Mus musculus L-lactate dehydrogenase A chain (Ldha) (entries 1 to 240 of 721)

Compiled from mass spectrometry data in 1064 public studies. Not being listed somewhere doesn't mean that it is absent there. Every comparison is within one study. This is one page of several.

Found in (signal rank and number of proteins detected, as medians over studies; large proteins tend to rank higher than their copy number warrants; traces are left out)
* activated splenocytes | rank 3 of 5000 (1 study)
* IMG microglial cells | rank 4 of 7700 (2 studies, 2 to 6)
* tenocytes | rank 6 of 6200 (1 study)
* nucleus pulposus | rank 7 of 4300 (1 study)
* N9 microglia | rank 10 of 6300 (1 study)
* BV-2 cells | rank 12 of 6000 (5 studies, 11 to 18)
* cardiac outflow tract | rank 13 of 6200 (1 study)
* peritoneal mast cells | rank 12 of 4700 (1 study)
* spinal cord macrophages | rank 17 of 8400 (1 study)
* EpH4 cells | rank 8 of 1800 (1 study)
* C2C12 myoblasts | rank 8 of 1700 (1 study)
* neocortex | rank 14 of 5100 (1 study)
* somites | rank 18 of 7500 (1 study)
* cytotoxic T cells | rank 17 of 6600 (5 studies, 15 to 20)
* anterior presomitic mesoderm | rank 19 of 7500 (1 study)
* posterior presomitic mesoderm | rank 19 of 7400 (1 study)
* retinal progenitor cells | rank 16 of 4700 (1 study)
* head | rank 18 of 5800 (1 study)
* rectus femoris muscle | rank 13 of 2700 (1 study)
* neural retina | rank 20 of 6200 (2 studies, 10 to 31)
* MutuDC cells | rank 21 of 6400 (1 study)
* quadriceps muscle | rank 15 of 3100 (3 studies, 13 to 56)
* Ba/F3 cells | rank 19 of 4900 (3 studies, 8 to 23)
* activated T cells | rank 13 of 2300 (1 study)
* CD8+ T cells | rank 22 of 6500 (15 studies, middle half 16 to 41)
* gonadal adipose tissue | rank 22 of 6400 (1 study)
* MEF cells | rank 20 of 5100 (1 study)
* subcutaneous white adipose tissue | rank 22 of 6100 (3 studies, 9 to 38)
* RAW264.7 cells (Mus musculus with Streptococcus suis) | rank 15 of 2800 (1 study)
* thymus | rank 25 of 7800 (3 studies, 20 to 28)
* cultured microglia | rank 24 of 7000 (1 study)
* blood progenitor cells | rank 27 of 8300 (1 study)
* retina | rank 17 of 3000 (16 studies, middle half 10 to 26)
* T-cell blasts | rank 20 of 4100 (1 study)
* gastrocnemius muscle | rank 15 of 2300 (8 studies, middle half 12 to 18)
* Th2 cells | rank 28 of 7200 (2 studies, 27 to 28)
* small intestine | rank 24 of 5200 (3 studies, 9 to 37)
* neuroblastoma tumor | rank 30 of 8200 (2 studies, 22 to 39)
* C2C12 myotubes | rank 21 of 3800 (3 studies, 4 to 110)
* γδT17 cells | rank 27 of 6100 (1 study)
* extensor digitorum longus muscle | rank 20 of 3400 (2 studies, 17 to 24)
* LM3 cells | rank 27 of 5800 (1 study)
* Pfa1 cells | rank 23 of 4100 (1 study)
* lung adenocarcinoma cells | rank 27 of 5500 (1 study)
* pericytes | rank 26 of 5000 (1 study)
* CT26 cells | rank 17 of 2100 (1 study)
* cancer-associated fibroblasts | rank 28 of 5500 (1 study)
* hippocampal neurons | rank 32 of 7300 (2 studies, 26 to 39)
* RAW264.7 cells | rank 24 of 3800 (6 studies, 8 to 160)
* gastruloids | rank 27 of 5000 (1 study)
* pancreatic epithelial cells | rank 28 of 5400 (1 study)
* paw skin | rank 32 of 6900 (2 studies, 23 to 41)
* CD4+ T cells | rank 30 of 6100 (9 studies, middle half 14 to 43)
* C2C12 cells | rank 24 of 3600 (2 studies, 14 to 33)
* preCFU-E bone marrow progenitors | rank 26 of 4400 (1 study)
* Th17 cells | rank 26 of 4600 (2 studies, 7 to 46)
* midbrain | rank 28 of 5100 (1 study)
* MPC3 cells | rank 20 of 2500 (1 study)
* intestinal organoids | rank 27 of 4600 (3 studies, 7 to 36)
* jejunum | rank 27 of 4500 (4 studies, 3 to 81)
* skeletal muscle | rank 22 of 3000 (18 studies, middle half 15 to 38)
* BMA3.1A7 cells | rank 30 of 5500 (1 study)
* lymph node T cells | rank 34 of 7000 (1 study)
* peritoneal macrophages | rank 35 of 6800 (1 study)
* fetal liver HSPCs | rank 27 of 3800 (1 study)
* large intestine | rank 39 of 7300 (1 study)
* splenic CD4+ T cells | rank 19 of 1700 (1 study)
* NCU10K cells | rank 28 of 3600 (1 study)
* preMegE bone marrow progenitors | rank 31 of 4200 (1 study)
* gonadal white adipocytes | rank 44 of 7600 (1 study)
* mammary tumor cells | rank 26 of 2800 (2 studies, 17 to 36)
* lung fibroblasts | rank 43 of 7100 (1 study)
* subcutaneous adipose tissue | rank 40 of 6200 (2 studies, 30 to 51)
* ML-1 cells | rank 43 of 7000 (1 study)
* AML12 cells | rank 33 of 4100 (3 studies, 30 to 640)
* plantaris muscle | rank 9 of 300 (1 study)
* embryo | rank 38 of 5400 (2 studies, 12 to 65)
* LLC cells | rank 39 of 5500 (1 study)
* J774A.1 cells (Mus musculus with Mycobacterium smegmatis) | rank 11 of 430 (1 study)
* B16 cells | rank 40 of 5600 (1 study)
* MH22a cells | rank 43 of 6300 (1 study)
* cortico-hippocampal neurons | rank 34 of 3800 (1 study)
* rod photoreceptors | rank 18 of 1100 (1 study)
* adipose tissue | rank 45 of 6500 (1 study)
* triceps brachii muscle | rank 25 of 2000 (1 study)
* tail tendon | rank 27 of 2300 (1 study)
* lung tumor-derived cells | rank 24 of 1800 (1 study)
* blood myeloid cells | rank 44 of 6000 (1 study)
* natural killer cells | rank 39 of 4600 (1 study)
* muscle | rank 34 of 3500 (3 studies, 32 to 37)
* KPK cells | rank 35 of 3700 (1 study)
* peritoneal exudate cells | rank 40 of 4700 (1 study)
* 3T3-L1 adipocytes | rank 32 of 3000 (1 study)
* spleen T cells | rank 34 of 3300 (1 study)
* GT1-7 cells | rank 36 of 3700 (1 study)
* Pfa1 embryonic fibroblasts | rank 26 of 1900 (1 study)
* monocytic MDSCs | rank 26 of 1900 (1 study)
* stomach | rank 54 of 7700 (3 studies, 27 to 57)
* bone marrow-derived macrophages | rank 37 of 3600 (13 studies, middle half 32 to 52)
* calvarial osteoblasts | rank 44 of 4800 (1 study)
* immortalized bone marrow-derived macrophages | rank 42 of 4400 (5 studies, 12 to 170)
* spinal cord neural stem cells | rank 47 of 5400 (1 study)
* spleen | rank 52 of 6300 (12 studies, middle half 36 to 86)
* Hoxb8-derived macrophages | rank 47 of 5100 (2 studies, 31 to 63)
* cone photoreceptors | rank 22 of 1100 (1 study)
* pre-B cells | rank 36 of 3000 (2 studies, 21 to 51)
* proximal colon | rank 51 of 5900 (1 study)
* leukemia stem cells | rank 52 of 6100 (2 studies, 18 to 86)
* cortical astrocytes | rank 54 of 6500 (1 study)
* bEnd.3 cells | rank 49 of 5300 (2 studies, 45 to 53)
* NIH-3T3 cells | rank 44 of 4100 (10 studies, middle half 32 to 60)
* Hoxb8-FL cells | rank 35 of 2600 (1 study)
* muscle stem cells | rank 52 of 5900 (2 studies, 35 to 70)
* macrophages | rank 52 of 5500 (2 studies, 30 to 73)
* tibialis anterior muscle | rank 30 of 1900 (4 studies, 22 to 38)
* preosteoclasts | rank 52 of 5600 (1 study)
* bone marrow-derived dendritic cells | rank 38 of 2900 (2 studies, 24 to 51)
* iKras PDAC cells | rank 50 of 5100 (1 study)
* distal colon | rank 54 of 6000 (1 study)
* kidney glomerulus | rank 66 of 8800 (1 study)
* late 1-cell embryo | rank 52 of 5200 (2 studies, 41 to 63)
* granulosa cells | rank 41 of 3200 (1 study)
* hematopoietic progenitor cells | rank 59 of 6600 (1 study)
* late 2-cell embryo | rank 53 of 5200 (2 studies, 39 to 67)
* cortical thymic epithelial cells | rank 40 of 2900 (1 study)
* intestine | rank 58 of 6000 (4 studies, 49 to 150)
* naive CD8+ T cells | rank 51 of 4700 (2 studies, 45 to 57)
* microglia | rank 56 of 5600 (10 studies, middle half 34 to 120)
* embryonic stem cells | rank 54 of 5000 (25 studies, middle half 28 to 94)
* Neuro-2a cells | rank 56 of 5200 (4 studies, 25 to 120)
* neural progenitor cells | rank 38 of 2400 (3 studies, 18 to 280)
* embryonic cerebral cortex | rank 62 of 6200 (2 studies, 41 to 82)
* splenic marginal zone B cells | rank 55 of 4900 (1 study)
* Hepa 1-6 cells | rank 62 of 6100 (2 studies, 27 to 97)
* marginal zone B cells | rank 56 of 4900 (1 study)
* osteoclasts | rank 47 of 3400 (1 study)
* activated B cells | rank 71 of 7800 (2 studies, 48 to 94)
* lineage-negative bone marrow cells | rank 51 of 4000 (1 study)
* embryonic heart ventricle | rank 18 of 500 (1 study)
* intestinal epithelial cells | rank 69 of 7300 (1 study)
* T cells | rank 58 of 5100 (4 studies, 10 to 240)
* forepaw | rank 48 of 3500 (1 study)
* E0771 cells | rank 64 of 6000 (1 study)
* colon | rank 49 of 3400 (11 studies, middle half 34 to 54)
* bone marrow-derived dendritic cells (Mus musculus with Murine coronavirus) | rank 43 of 2600 (1 study)
* AML cells | rank 64 of 5600 (1 study)
* lymph node fibroblastic reticular cells | rank 45 of 2800 (1 study)
* immortalized macrophages | rank 50 of 3400 (2 studies, 16 to 85)
* blood basophils | rank 53 of 3700 (1 study)
* cecum | rank 57 of 4200 (1 study)
* pancreatic cancer cells | rank 74 of 7100 (1 study)
* small intestine epithelium | rank 58 of 4200 (2 studies, 46 to 69)
* soleus muscle | rank 52 of 3500 (8 studies, middle half 40 to 68)
* RIL-175 cells | rank 39 of 1900 (1 study)
* brown adipose tissue | rank 56 of 3800 (12 studies, middle half 48 to 71)
* skin fibroblasts | rank 66 of 5400 (1 study)
* flexor digitorum brevis muscle | rank 37 of 1700 (1 study)
* back skin | rank 55 of 3600 (1 study)
* Hoxb8 progenitor cells | rank 65 of 4800 (1 study)
* embryonic fibroblasts | rank 66 of 4800 (26 studies, middle half 40 to 98)
* embryo head | rank 84 of 7400 (1 study)
* MII oocytes | rank 71 of 5200 (3 studies, 39 to 840)
* liver endothelial cells | rank 63 of 4100 (1 study)
* intestinal juice | rank 19 of 360 (1 study)
* mast cells | rank 81 of 6600 (1 study)
* B16-F10 cells | rank 86 of 7400 (1 study)
* epididymal white adipose tissue | rank 70 of 4800 (5 studies, 53 to 390)
* peripheral nerve | rank 55 of 2900 (1 study)
* liver | rank 67 of 4300 (100 studies, middle half 35 to 110)
* neural stem cells | rank 62 of 3600 (4 studies, 7 to 180)
* diaphragm | rank 82 of 6100 (1 study)
* kidney | rank 71 of 4600 (29 studies, middle half 56 to 140)
* primary neurons | rank 75 of 5000 (2 studies, 66 to 84)
* ileum | rank 42 of 1600 (3 studies, 9 to 49)
* bone marrow-derived macrophages (Mus musculus with Mycobacterium avium) | rank 49 of 2100 (1 study)
* mixed forebrain culture | rank 64 of 3300 (1 study)
* naive CD4+ T cells | rank 54 of 2300 (2 studies, 39 to 68)
* bone marrow pro/pre-B cells | rank 72 of 4200 (1 study)
* kidney (Mus musculus with Mouse kidney parvovirus) | rank 51 of 2100 (1 study)
* spleen B cells | rank 88 of 5900 (2 studies, 85 to 91)
* pluripotent stem cells | rank 96 of 7000 (1 study)
* prostate | rank 64 of 3100 (2 studies, 63 to 65)
* calvaria | rank 78 of 4600 (1 study)
* B cells | rank 90 of 6000 (3 studies, 47 to 250)
* glomeruli | rank 120 of 9700 (1 study)
* sciatic nerve | rank 87 of 5500 (6 studies, 41 to 150)
* colon (Mus musculus with Citrobacter rodentium) | rank 81 of 4700 (1 study)
* J774A.1 cells | rank 66 of 3200 (2 studies, 25 to 110)
* right atrium | rank 88 of 5500 (2 studies, 73 to 100)
* forearm bone | rank 96 of 6400 (1 study)
* bone marrow | rank 62 of 2600 (5 studies, 13 to 94)
* induced regulatory T cells | rank 75 of 3800 (1 study)
* bone marrow monocytes | rank 80 of 4100 (1 study)
* prefrontal cortex | rank 94 of 5600 (4 studies, 55 to 2700)
* gonadal white adipose tissue | rank 41 of 1000 (1 study)
* kidney abscess (Mus musculus with Staphylococcus aureus) | rank 58 of 2100 (1 study)
* colonic mucus | rank 50 of 1500 (1 study)
* medial prefrontal cortex | rank 63 of 2400 (1 study)
* pulmonary artery smooth muscle cells | rank 61 of 2200 (1 study)
* lens | rank 72 of 3100 (2 studies, 39 to 100)
* PMJ2-R cells | rank 25 of 370 (1 study)
* lung tumor | rank 97 of 5500 (1 study)
* abscess interface (Mus musculus with Staphylococcus aureus) | rank 62 of 2200 (1 study)
* cultured hippocampal neurons | rank 88 of 4400 (1 study)
* striatum | rank 91 of 4700 (11 studies, middle half 67 to 110)
* ovary | rank 110 of 6900 (2 studies, 92 to 130)
* primary myoblasts | rank 96 of 5000 (2 studies, 22 to 170)
* pelvis | rank 100 of 6100 (1 study)
* kidney medullary cells | rank 90 of 4200 (1 study)
* bone marrow neutrophils | rank 85 of 3700 (4 studies, 14 to 160)
* lung | rank 99 of 5000 (21 studies, middle half 75 to 190)
* left atrium | rank 100 of 5300 (2 studies, 97 to 110)
* pancreatic cancer organoids | rank 100 of 5100 (1 study)
* hippocampus | rank 90 of 4100 (48 studies, middle half 66 to 130)
* saliva | rank 74 of 2700 (1 study)
* lung neutrophils | rank 90 of 4000 (2 studies, 55 to 120)
* liver sinusoidal endothelial cells | rank 120 of 6500 (1 study)
* skin | rank 74 of 2600 (4 studies, 52 to 160)
* cochlea | rank 52 of 1300 (1 study)
* CGR8 cells | rank 110 of 6000 (1 study)
* Y1 cells | rank 85 of 3400 (1 study)
* kidney tubules | rank 110 of 6100 (2 studies, 82 to 150)
* ileum (Mus musculus with Schistosoma mansoni) | rank 48 of 1100 (1 study)
* cortical cultures (Mus musculus with Human alphaherpesvirus 1) | rank 95 of 4100 (1 study)
* small cell lung cancer cells | rank 110 of 5700 (1 study)
* primary hepatocytes | rank 100 of 4900 (2 studies, 32 to 180)
* left ventricle | rank 100 of 4600 (7 studies, 20 to 230)
* forebrain excitatory neurons | rank 100 of 4700 (1 study)
* corpus callosum | rank 110 of 5100 (2 studies, 95 to 130)
* alveolar macrophages | rank 100 of 4000 (1 study)
* hippocampal slice culture | rank 67 of 1800 (1 study)
* visceral adipose tissue | rank 130 of 6300 (2 studies, 34 to 220)
* TtT/GF cells | rank 71 of 2000 (1 study)
* cerebral cortex | rank 110 of 4400 (16 studies, middle half 83 to 190)
* splenic red pulp macrophages | rank 130 of 6400 (1 study)
* fibroblasts | rank 130 of 6400 (2 studies, 58 to 210)
* brain | rank 110 of 4400 (46 studies, middle half 79 to 170)
* hippocampal CA pyramidal cell layer | rank 100 of 3800 (1 study)
* cornea | rank 54 of 1000 (2 studies, 42 to 67)
* NSC-34 cells | rank 140 of 6300 (1 study)